Alpha-amylase (CHLRE_08g362450v5), Chlamydomonas reinhardtii

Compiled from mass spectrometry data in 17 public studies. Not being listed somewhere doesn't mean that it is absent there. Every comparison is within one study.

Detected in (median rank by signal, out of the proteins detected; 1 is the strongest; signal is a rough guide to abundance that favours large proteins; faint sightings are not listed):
- cultured cells	#430 of 2400 (14 studies, middle half 240 to 510)

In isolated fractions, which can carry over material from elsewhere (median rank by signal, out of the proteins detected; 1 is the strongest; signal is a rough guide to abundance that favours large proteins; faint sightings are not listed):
- cultured cells, thylakoids	#360 of 2200 (1 study)
- cultured cells, membranes	#330 of 1800 (1 study)

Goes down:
- very low CO2 (24 h) vs high CO2, in wild type, in Chlamydomonas reinhardtii CC-4349 cells grown photoautotrophically: 1.5x (n=6)

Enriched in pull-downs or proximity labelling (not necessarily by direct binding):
- uL5c-HA pull-down vs untagged control, both after 180 min at 40 °C, in anti-HA pull-downs of plastid ribosomes (uL5c-HA) from Chlamydomonas reinhardtii CC-1690 cells vs anti-HA pull-downs from Chlamydomonas reinhardtii CC-1690 cells without HA-tagged protein: 47x (n=3)